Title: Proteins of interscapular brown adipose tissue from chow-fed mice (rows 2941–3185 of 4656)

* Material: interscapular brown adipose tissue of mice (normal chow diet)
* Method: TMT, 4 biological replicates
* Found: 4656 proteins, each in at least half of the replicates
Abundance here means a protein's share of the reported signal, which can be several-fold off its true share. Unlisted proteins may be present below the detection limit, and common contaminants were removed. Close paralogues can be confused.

* Irak4, Interleukin-1 receptor-associated kinase 4 | 65 ppm
* Chl1, Neural cell adhesion molecule L1-like protein | 65 ppm
* Carm1, Histone-arginine methyltransferase CARM1 | 65 ppm
* Cyp2d22, Q9JKY7_MOUSE Cytochrome P450 CYP2D22 | 64 ppm
* Pla2g7, Platelet-activating factor acetylhydrolase | 64 ppm
* Timm10b, Mitochondrial import inner membrane translocase subunit Tim10 B | 64 ppm
* Fkbp15, FK506-binding protein 15 | 64 ppm
* Slc9a1, Sodium/hydrogen exchanger 1 | 64 ppm
* Met, Hepatocyte growth factor receptor | 64 ppm
* Pdlim5, PDZ and LIM domain protein 5 | 64 ppm
* Fam151b, Protein FAM151B | 64 ppm
* Bsdc1, BSD domain-containing protein 1 | 64 ppm
* Fdps, Farnesyl pyrophosphate synthase | 64 ppm
* Ilf3, Interleukin enhancer-binding factor 3 | 64 ppm
* Arfip2, Arfaptin-2 | 64 ppm
* Vps18, Vacuolar protein sorting-associated protein 18 homolog | 64 ppm
* Irgm1, Immunity-related GTPase family M protein 1 | 64 ppm
* Itih3, Inter-alpha-trypsin inhibitor heavy chain H3 | 63 ppm
* Eif3m, Eukaryotic translation initiation factor 3 subunit M | 63 ppm
* D3Ertd751e, UPF0462 protein C4orf33 homolog | 63 ppm
* Nup214, Nuclear pore complex protein Nup214 | 63 ppm
* D17h6s53e, Uncharacterized protein C6orf47 homolog | 63 ppm
* Tnfaip8, Tumor necrosis factor alpha-induced protein 8 | 63 ppm
* Hsdl1, Inactive hydroxysteroid dehydrogenase-like protein 1 | 63 ppm
* Masp2, Mannan-binding lectin serine protease 2 | 63 ppm
* Selenop, Selenoprotein P | 63 ppm
* Ndrg1, Protein NDRG1 | 63 ppm
* P18526, Ig heavy chain V region 345 | 63 ppm
* Sh3bgrl2, SH3 domain-binding glutamic acid-rich-like protein 2 | 63 ppm
* Nsrp1, Nuclear speckle splicing regulatory protein 1 | 63 ppm
* Hebp1, Heme-binding protein 1 | 63 ppm
* Kctd12, BTB/POZ domain-containing protein KCTD12 | 63 ppm
* Tut4, Terminal uridylyltransferase 4 | 63 ppm
* Mthfs, 5-formyltetrahydrofolate cyclo-ligase | 63 ppm
* Lin7c, Protein lin-7 homolog C | 63 ppm
* Camk2g, Calcium/calmodulin-dependent protein kinase type II subunit gamma | 63 ppm
* Apaf1, Apoptotic protease-activating factor 1 | 63 ppm
* Arhgap31, Rho GTPase-activating protein 31 | 63 ppm
* Smad4, Mothers against decapentaplegic homolog 4 | 63 ppm
* Snta1, Alpha-1-syntrophin | 63 ppm
* Pigs, GPI-anchor transamidase component PIGS | 62 ppm
* Mospd2, Motile sperm domain-containing protein 2 | 62 ppm
* Cdk9, Cyclin-dependent kinase 9 | 62 ppm
* Cd99l2, CD99 antigen-like protein 2 | 62 ppm
* Rnf40, E3 ubiquitin-protein ligase BRE1B | 62 ppm
* Ecm1, Extracellular matrix protein 1 | 62 ppm
* Mto1, 5-taurinomethyluridine-[tRNA] synthase subunit MTO1, mitochondrial | 62 ppm
* Usp33, Ubiquitin carboxyl-terminal hydrolase 33 | 62 ppm
* Shroom4, Protein Shroom4 | 62 ppm
* Ipo11, Importin-11 | 62 ppm
* Rbm25, RNA-binding protein 25 | 62 ppm
* F11r, Junctional adhesion molecule A | 62 ppm
* Ptbp2, Polypyrimidine tract-binding protein 2 | 62 ppm
* Txlng, Gamma-taxilin | 62 ppm
* Rragd, Ras-related GTP-binding protein D | 62 ppm
* Sat2, Thialysine N-epsilon-acetyltransferase | 62 ppm
* Far1, Fatty acyl-CoA reductase 1 | 62 ppm
* Dusp23, Dual specificity protein phosphatase 23 | 62 ppm
* Ada, Adenosine deaminase | 62 ppm
* Myom3, Myomesin-3 | 62 ppm
* Tmem30a, Cell cycle control protein 50A | 62 ppm
* Gucy1b1, Guanylate cyclase soluble subunit beta-1 | 61 ppm
* Calm1, CALM_MOUSE Calmodulin | 61 ppm
* Dera, Deoxyribose-phosphate aldolase | 61 ppm
* Fam162a, Protein FAM162A | 61 ppm
* Faim, Fas apoptotic inhibitory molecule 1 | 61 ppm
* Dhrs11, Dehydrogenase/reductase SDR family member 11 | 61 ppm
* Vps41, Vacuolar protein sorting-associated protein 41 homolog | 61 ppm
* Cox17, Cytochrome c oxidase copper chaperone | 61 ppm
* Rps6kb1, Ribosomal protein S6 kinase beta-1 | 61 ppm
* Arhgef6, Rho guanine nucleotide exchange factor 6 | 61 ppm
* Atp5f1e, ATP synthase F(1) complex subunit epsilon, mitochondrial | 61 ppm
* Cars2, Probable cysteine--tRNA ligase, mitochondrial | 61 ppm
* Rap2b, Ras-related protein Rap-2b | 61 ppm
* Oxa1l, Mitochondrial inner membrane protein OXA1L | 61 ppm
* Cstb, Cystatin-B | 61 ppm
* Mapk9, Mitogen-activated protein kinase 9 | 61 ppm
* Rpl27a, Large ribosomal subunit protein uL15 | 61 ppm
* Tmem186, Transmembrane protein 186 | 61 ppm
* Tek, Angiopoietin-1 receptor | 61 ppm
* Arf6, ADP-ribosylation factor 6 | 61 ppm
* Plrg1, Pleiotropic regulator 1 | 61 ppm
* Cog6, Conserved oligomeric Golgi complex subunit 6 | 61 ppm
* Gimap4, GTPase IMAP family member 4 | 61 ppm
* Wars2, Tryptophan--tRNA ligase, mitochondrial | 61 ppm
* Txnrd3, Thioredoxin reductase 3 | 61 ppm
* Uqcr10, Cytochrome b-c1 complex subunit 9 | 60 ppm
* Cpsf7, Cleavage and polyadenylation specificity factor subunit 7 | 60 ppm
* Trim65, E3 ubiquitin-protein ligase TRIM65 | 60 ppm
* Kpna3, Importin subunit alpha-4 | 60 ppm
* Ddt, D-dopachrome decarboxylase | 60 ppm
* Sord, Sorbitol dehydrogenase | 60 ppm
* Twsg1, Twisted gastrulation protein homolog 1 | 60 ppm
* Brd3, Bromodomain-containing protein 3 | 60 ppm
* 2310061I04Rik, B8JJ66_MOUSE MCG141136, isoform CRA_a | 60 ppm
* Pikfyve, 1-phosphatidylinositol 3-phosphate 5-kinase | 60 ppm
* Oma1, Metalloendopeptidase OMA1, mitochondrial | 60 ppm
* Blmh, Bleomycin hydrolase | 60 ppm
* Eif2d, Eukaryotic translation initiation factor 2D | 60 ppm
* Nf1, Neurofibromin | 60 ppm
* Thyn1, Thymocyte nuclear protein 1 | 60 ppm
* Prpf40a, Pre-mRNA-processing factor 40 homolog A | 60 ppm
* Stim2, Stromal interaction molecule 2 | 60 ppm
* Nherf2, Na(+)/H(+) exchange regulatory cofactor NHE-RF2 | 60 ppm
* Dennd10, DENN domain-containing protein 10 | 60 ppm
* Trappc2, Trafficking protein particle complex subunit 2 | 60 ppm
* Fndc3a, Fibronectin type-III domain-containing protein 3A | 59 ppm
* Dnajb12, DnaJ homolog subfamily B member 12 | 59 ppm
* Tbce, Tubulin-specific chaperone E | 59 ppm
* Zc3h13, Zinc finger CCCH domain-containing protein 13 | 59 ppm
* Mrpl24, Large ribosomal subunit protein uL24m | 59 ppm
* Kidins220, E9Q9B7_MOUSE Protein Kidins220 | 59 ppm
* Lancl1, Glutathione S-transferase LANCL1 | 59 ppm
* Coro2b, Coronin-2B | 59 ppm
* Usp19, Ubiquitin carboxyl-terminal hydrolase 19 | 59 ppm
* Tbl3, Transducin beta-like protein 3 | 59 ppm
* Myef2, Myelin expression factor 2 | 59 ppm
* Rapgef2, Rap guanine nucleotide exchange factor 2 | 59 ppm
* Trip12, E3 ubiquitin-protein ligase TRIP12 | 59 ppm
* Eml2, Echinoderm microtubule-associated protein-like 2 | 59 ppm
* Crp, C-reactive protein | 59 ppm
* Sncg, Gamma-synuclein | 59 ppm
* Nudt7, Peroxisomal coenzyme A diphosphatase NUDT7 | 59 ppm
* Scarf1, Scavenger receptor class F member 1 | 59 ppm
* AI182371, A2AS37_MOUSE Protein AI182371 | 59 ppm
* Srsf11, E9Q6E5_MOUSE Protein Srsf11 | 59 ppm
* Mtpap, Poly(A) RNA polymerase, mitochondrial | 59 ppm
* Des, Desmin | 59 ppm
* Uaca, Uveal autoantigen with coiled-coil domains and ankyrin repeats | 59 ppm
* Mapkapk2, MAP kinase-activated protein kinase 2 | 59 ppm
* Cd300lg, CMRF35-like molecule 9 | 59 ppm
* Ltbp1, Latent-transforming growth factor beta-binding protein 1 | 58 ppm
* Tap1, Antigen peptide transporter 1 | 58 ppm
* P03987, Ig gamma-3 chain C region | 58 ppm
* Inpp5d, Phosphatidylinositol 3,4,5-trisphosphate 5-phosphatase 1 | 58 ppm
* Add2, Beta-adducin | 58 ppm
* Atp5me, ATP synthase F(0) complex subunit e, mitochondrial | 58 ppm
* Triobp, TRIO and F-actin-binding protein | 58 ppm
* Armc10, Armadillo repeat-containing protein 10 | 58 ppm
* Wipi2, WD repeat domain phosphoinositide-interacting protein 2 | 58 ppm
* Slc6a6, Sodium- and chloride-dependent taurine transporter | 58 ppm
* Mroh1, Maestro heat-like repeat-containing protein family member 1 | 58 ppm
* Yipf3, Protein YIPF3 | 58 ppm
* Emd, Emerin | 58 ppm
* Psmd10, 26S proteasome non-ATPase regulatory subunit 10 | 58 ppm
* Acbd3, Golgi resident protein GCP60 | 58 ppm
* Bcas2, Pre-mRNA-splicing factor SPF27 | 58 ppm
* Stx4, Syntaxin-4 | 58 ppm
* Ctsl, Procathepsin L | 58 ppm
* Pfdn5, Prefoldin subunit 5 | 58 ppm
* Dpm3, Dolichol-phosphate mannosyltransferase subunit 3 | 58 ppm
* Matn2, Matrilin-2 | 58 ppm
* Nans, N-acetylneuraminate-9-phosphate synthase | 57 ppm
* Cyp1a1, Cytochrome P450 1A1 | 57 ppm
* Cox19, Cytochrome c oxidase assembly protein COX19 | 57 ppm
* Slc25a36, Solute carrier family 25 member 36 | 57 ppm
* Csnk2a1, Casein kinase II subunit alpha | 57 ppm
* Rad21, Double-strand-break repair protein rad21 homolog | 57 ppm
* Chm, Rab proteins geranylgeranyltransferase component A 1 | 57 ppm
* Stk11, Serine/threonine-protein kinase STK11 | 57 ppm
* Tbc1d5, TBC1 domain family member 5 | 57 ppm
* Farsa, Phenylalanine--tRNA ligase alpha subunit | 57 ppm
* Plekhm2, Pleckstrin homology domain-containing family M member 2 | 57 ppm
* Pycr2, Pyrroline-5-carboxylate reductase 2 | 57 ppm
* Rac1, Ras-related C3 botulinum toxin substrate 1 | 57 ppm
* Cab39l, Calcium-binding protein 39-like | 57 ppm
* Rps29, Small ribosomal subunit protein uS14 | 57 ppm
* Apoh, Beta-2-glycoprotein 1 | 57 ppm
* Thnsl1, Threonine synthase-like 1 | 57 ppm
* Tmod1, Tropomodulin-1 | 57 ppm
* Ddx18, ATP-dependent RNA helicase DDX18 | 57 ppm
* Mob2, MOB kinase activator 2 | 57 ppm
* Tbl2, Transducin beta-like protein 2 | 57 ppm
* Prorsd1, Prolyl-tRNA synthetase associated domain-containing protein 1 | 57 ppm
* Smarcc1, SWI/SNF complex subunit SMARCC1 | 57 ppm
* Slc30a9, Proton-coupled zinc antiporter SLC30A9, mitochondrial | 57 ppm
* Smarcd1, SWI/SNF-related matrix-associated actin-dependent regulator of chromatin subfamily D member 1 | 56 ppm
* Dbh, Dopamine beta-hydroxylase | 56 ppm
* Atg12, Ubiquitin-like protein ATG12 | 56 ppm
* Dcun1d1, DCN1-like protein 1 | 56 ppm
* Sart3, Spliceosome associated factor 3, U4/U6 recycling protein | 56 ppm
* Nup107, Nuclear pore complex protein Nup107 | 56 ppm
* Gnb5, Guanine nucleotide-binding protein subunit beta-5 | 56 ppm
* Mfn1, Mitofusin-1 | 56 ppm
* Ash2l, Set1/Ash2 histone methyltransferase complex subunit ASH2 | 56 ppm
* Hdac2, Histone deacetylase 2 | 56 ppm
* Gp1ba, Platelet glycoprotein Ib alpha chain | 56 ppm
* Cbl, E3 ubiquitin-protein ligase CBL | 56 ppm
* Osbpl9, Oxysterol-binding protein-related protein 9 | 56 ppm
* Znf326, DBIRD complex subunit ZNF326 | 56 ppm
* Borcs6, BLOC-1-related complex subunit 6 | 56 ppm
* Gbp5, Guanylate-binding protein 5 | 56 ppm
* Tdrd7, Tudor domain-containing protein 7 | 56 ppm
* Tmem43, Transmembrane protein 43 | 56 ppm
* Stat3, Signal transducer and activator of transcription 3 | 56 ppm
* Pklr, Pyruvate kinase PKLR | 56 ppm
* Brox, BRO1 domain-containing protein BROX | 56 ppm
* Serpina3m, Serine protease inhibitor A3M | 55 ppm
* Vnn1, Pantetheinase | 55 ppm
* Baiap2, BAR/IMD domain-containing adapter protein 2 | 55 ppm
* Tm9sf2, Transmembrane 9 superfamily member 2 | 55 ppm
* Ankrd27, Ankyrin repeat domain-containing protein 27 | 55 ppm
* Psph, Phosphoserine phosphatase | 55 ppm
* Mib2, E3 ubiquitin-protein ligase MIB2 | 55 ppm
* Dgat2, Diacylglycerol O-acyltransferase 2 | 55 ppm
* Rps20, Small ribosomal subunit protein uS10 | 55 ppm
* Pdk3, [Pyruvate dehydrogenase (acetyl-transferring)] kinase isozyme 3, mitochondrial | 55 ppm
* Arglu1, Arginine and glutamate-rich protein 1 | 55 ppm
* Man2a2, Alpha-mannosidase 2x | 55 ppm
* Myo1e, Unconventional myosin-Ie | 55 ppm
* Lrrc8a, Volume-regulated anion channel subunit LRRC8A | 55 ppm
* Atp5pd, ATP synthase peripheral stalk subunit d, mitochondrial | 55 ppm
* Pafah2, Platelet-activating factor acetylhydrolase 2, cytoplasmic | 55 ppm
* Tmem177, Transmembrane protein 177 | 55 ppm
* Nf2, Merlin | 55 ppm
* Hnrnpd, Heterogeneous nuclear ribonucleoprotein D0 | 55 ppm
* Mpst, 3-mercaptopyruvate sulfurtransferase | 54 ppm
* Sfxn3, Sideroflexin-3 | 54 ppm
* Nudt19, Acyl-coenzyme A diphosphatase NUDT19 | 54 ppm
* Ccdc50, Coiled-coil domain-containing protein 50 | 54 ppm
* Synj1, Synaptojanin-1 | 54 ppm
* Ptpra, Receptor-type tyrosine-protein phosphatase alpha | 54 ppm
* Arhgdib, Rho GDP-dissociation inhibitor 2 | 54 ppm
* Ppp6r2, Serine/threonine-protein phosphatase 6 regulatory subunit 2 | 54 ppm
* Ethe1, Persulfide dioxygenase ETHE1, mitochondrial | 54 ppm
* Phf3, B2RQG2_MOUSE PHD finger protein 3 | 54 ppm
* Ganc, Neutral alpha-glucosidase C | 54 ppm
* Ostf1, Osteoclast-stimulating factor 1 | 54 ppm
* Cnrip1, CB1 cannabinoid receptor-interacting protein 1 | 54 ppm
* Mtmr10, Myotubularin-related protein 10 | 54 ppm
* Washc4, WASH complex subunit 4 | 54 ppm
* Dnajb2, DnaJ homolog subfamily B member 2 | 54 ppm
* Pgm2l1, Glucose 1,6-bisphosphate synthase | 54 ppm
* Sepsecs, O-phosphoseryl-tRNA(Sec) selenium transferase | 54 ppm
* Elp2, Elongator complex protein 2 | 54 ppm
* Pir, Pirin | 54 ppm
* Champ1, Chromosome alignment-maintaining phosphoprotein 1 | 54 ppm
* Gpx3, Glutathione peroxidase 3 | 54 ppm
* Inf2, Inverted formin-2 | 54 ppm
* Phpt1, 14 kDa phosphohistidine phosphatase | 54 ppm
* Arid1a, AT-rich interactive domain-containing protein 1A | 53 ppm
* Mpp2, MAGUK p55 subfamily member 2 | 53 ppm
* Scfd2, Sec1 family domain-containing protein 2 | 53 ppm
* Pnp2, Q9D8C9_MOUSE Purine nucleoside phosphorylase | 53 ppm
* Thbd, Thrombomodulin | 53 ppm